**Folic acid**

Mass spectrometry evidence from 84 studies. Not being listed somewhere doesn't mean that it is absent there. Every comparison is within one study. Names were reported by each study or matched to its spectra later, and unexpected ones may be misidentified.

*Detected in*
- infected red blood cells (Plasmodium falciparum with Homo sapiens)	9 studies
- K562 cells (Homo sapiens)	5 studies
- bone marrow-derived macrophages (Mus musculus)	3 studies
- urine (Homo sapiens)	2 studies
- fibroblasts (Homo sapiens)	2 studies
- blood plasma (Homo sapiens)	2 studies
- U2OS cells (Homo sapiens)	2 studies
- A375 cells (Homo sapiens)	2 studies
- feces (Mus musculus)	2 studies
- cecal contents (Mus musculus)	2 studies
- CD8+ T cells (Mus musculus)	2 studies
- cultured cells (Saccharomyces cerevisiae)	2 studies
- liver (Danio rerio)	1 study
- pancreas (Homo sapiens)	1 study
- keratinocytes (Homo sapiens)	1 study
- melanoma cells (Homo sapiens)	1 study
- BeWo cells (Homo sapiens)	1 study
- HepG2 cells (Homo sapiens)	1 study
- feces (Homo sapiens)	1 study
- 8988T cells (Homo sapiens)	1 study
- HT-1080 cells (Homo sapiens)	1 study
- HaCaT cells (Homo sapiens)	1 study
- midbrain organoids (Homo sapiens)	1 study
- UOK262 cells (Homo sapiens)	1 study
- amniotic fluid (Homo sapiens)	1 study
- CD8 CAR-T cells (Homo sapiens)	1 study
- BT-474 cells (Homo sapiens)	1 study
- CAL-120 cells (Homo sapiens)	1 study
- HCC1806 cells (Homo sapiens)	1 study
- Hs 578T cells (Homo sapiens)	1 study
- MCF7 cells (Homo sapiens)	1 study
- MDA-MB-231 cells (Homo sapiens)	1 study
- MDA-MB-468 cells (Homo sapiens)	1 study
- SUM159PT cells (Homo sapiens)	1 study
- T cells (Homo sapiens)	1 study
- MIA PaCa-2 cells (Homo sapiens)	1 study
- CAR-T cells (Homo sapiens)	1 study
- blood (Homo sapiens)	1 study
- A375-VR cells (Homo sapiens)	1 study
- SEM cells (Homo sapiens)	1 study
- IMR-90 cells (Homo sapiens)	1 study
- left ventricle (Homo sapiens)	1 study
- right atrium (Homo sapiens)	1 study
- right ventricle (Homo sapiens)	1 study
- neural progenitor cells (Homo sapiens)	1 study
- iPSC-derived forebrain neurons (Homo sapiens)	1 study
- 143B cells (Homo sapiens)	1 study
- 143B cells (Homo sapiens with Saccharomyces cerevisiae)	1 study
- liver (Mus musculus)	1 study
- glioblastoma neurospheres (Mus musculus)	1 study
- kidney cortex (Mus musculus)	1 study
- intestinal organoids (Mus musculus)	1 study
- blood plasma (Mus musculus)	1 study
- stress erythroid progenitors (Mus musculus)	1 study
- 4T1 cells (Mus musculus)	1 study
- hematopoietic stem and progenitor cells (Mus musculus)	1 study
- hypothalamus neurons (Mus musculus)	1 study
- MEL cells (Mus musculus)	1 study
- erythroid progenitor cells (Mus musculus)	1 study
- kidney (Mus musculus)	1 study
- colon mucosa (Mus musculus)	1 study
- Pfa1 cells (Mus musculus)	1 study
- lung tumor-derived cell lines (Mus musculus)	1 study
- 3T3-L1 cells (Mus musculus)	1 study
- small cell lung cancer cells (Mus musculus)	1 study
- cultured cells (Plasmodium falciparum)	1 study
- infected red blood cells (Plasmodium falciparum)	1 study
- liver (Rattus norvegicus)	1 study
- feces (microbial community with Mus musculus)	1 study
- coastal seawater (microbial community)	1 study
- open ocean seawater (microbial community)	1 study

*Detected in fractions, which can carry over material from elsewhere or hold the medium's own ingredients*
- culture medium (Mus musculus)	3 studies
- BeWo cells, culture medium (Homo sapiens)	1 study
- cardiac fibroblasts, culture medium (Homo sapiens)	1 study
- BT-474 cells, culture medium (Homo sapiens)	1 study
- culture medium (Homo sapiens)	1 study
- CAR-T cells, culture medium (Homo sapiens)	1 study
- lymphoblastoid cell lines, culture medium (Homo sapiens)	1 study
- reactor water, culture medium (microbial community)	1 study

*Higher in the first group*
- 20 mM dimethylmalonate vs untreated [human BT-474 breast cancer cells]: 2.5× (n=3)
- 0.05 µM rotenone vs untreated (24 h) [human BT-474 breast cancer cells]: 1.6× (n=3)
- 0.1 µM rotenone vs untreated (24 h) [human BT-474 breast cancer cells]: 1.6× (n=3)
- 1 µM rotenone vs untreated (24 h) [human BT-474 breast cancer cells]: 1.9× (n=3)
- 2 µM rotenone vs untreated (24 h) [human BT-474 breast cancer cells]: 1.5× (n=3)
- 40 µM rotenone vs untreated (24 h) [human BT-474 breast cancer cells]: 1.6× (n=3)
- 10 µM Fasnall vs vehicle [human BT-474 breast cancer cells]: 1.7× (n=3)
- 40 µM Fasnall vs vehicle [human BT-474 breast cancer cells]: 2.1× (n=3)
- 5 µM Fasnall vs vehicle [human BT-474 breast cancer cells]: 1.6× (n=3)
- 40 uM Fasnall plus 5 mM dimethylmalonate vs 40 uM Fasnall alone [human BT-474 breast cancer cells (intracellular metabolites)]: 1.7× (n=3)
- exclusive enteral nutrition diet vs omnivore diet [stool of healthy adult volunteers]: 5.8× (n=10)
- 5 days low serum vs standard culture, patient fibroblasts [cultured human fibroblasts from patients]: 1.8× (n=7)
- P. falciparum-infected vs uninfected red blood cells, both untreated [magnetically purified Plasmodium falciparum 3D7 trophozoite-infected human red blood cells vs uninfected human red blood cells]: 7.4× (n=3, technical repeats)
- no added ammonium vs 3 g/L ammonium, both with 160 mg/L CTAB at high oxygen pressure [filtered water from membrane biofilm reactors degrading CTAB, composite and polypropylene membranes pooled]: 14× (n=6)
- ASCL1-high neuroendocrine floaters vs ASCL1-low non-neuroendocrine stickers [small cell lung cancer cells derived from Rb1/Trp53 floxed (RP) mouse tumours]: 5.7× (n=10)

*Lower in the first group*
- ranolazine vs no ranolazine in vemurafenib-resistant cells [human A375 melanoma cells]: 3.7× (n=4)
- LPS priming and ATP stimulation vs untreated [bone marrow-derived macrophages from mice, cultured with L929-conditioned medium]: 2.4× (n=4)
- Sirt2 knockout vs wild type [CD8+ T cells purified from mouse spleen and stimulated with anti-CD3 for 72 h]: 5.3× (n=4)
- 15 h after SAM withdrawal vs 0 h [SAM1 SAM2 double-knockout Saccharomyces cerevisiae cells (CEN.PK)]: 2.1× (n=3)
- Altered Schaedler Flora colonization vs germ-free [feces of adult C57BL/6 mice]: 1.9× (n=7)
- specific-pathogen-free microbiota vs germ-free [feces of adult C57BL/6 mice]: 19× (n=6)
- TCMDC-124553 (10x IC50, 2.5 h) vs no drug [purified 3D7 Plasmodium falciparum-infected human red blood cells]: 1.9× (n=3)
- 1 day in 100 nM folic acid vs 2,000 nM folic acid [human K562 cells]: 7.1× (n=4)
- 2 days in 100 nM folic acid vs 2,000 nM folic acid [human K562 cells]: 6.8× (n=4)
- 4 days in 100 nM folic acid vs 2,000 nM folic acid [human K562 cells]: 7× (n=4)
- 6 days in 100 nM folic acid vs 2,000 nM folic acid [human K562 cells]: 6.7× (n=4)
- 8 days in 100 nM folic acid vs 2,000 nM folic acid [human K562 cells]: 6.4× (n=3)
- 100 nM folic acid for 1 day vs 2000 nM folic acid [mouse erythroleukemia (MEL) cells]: 5.4× (n=4)
- 100 nM folic acid for 2 days vs 2000 nM folic acid [mouse erythroleukemia (MEL) cells]: 11× (n=4)
- 100 nM folic acid for 4 days vs 2000 nM folic acid [mouse erythroleukemia (MEL) cells]: 13× (n=4)
- 100 nM folic acid for 6 days vs 2000 nM folic acid [mouse erythroleukemia (MEL) cells]: 9.3× (n=3)
- 100 nM folic acid for 8 days vs 2000 nM folic acid [mouse erythroleukemia (MEL) cells]: 15× (n=3)
- I3IN002 vs DMSO [human SEM B-ALL leukemia cells]: 2.2× (n=3)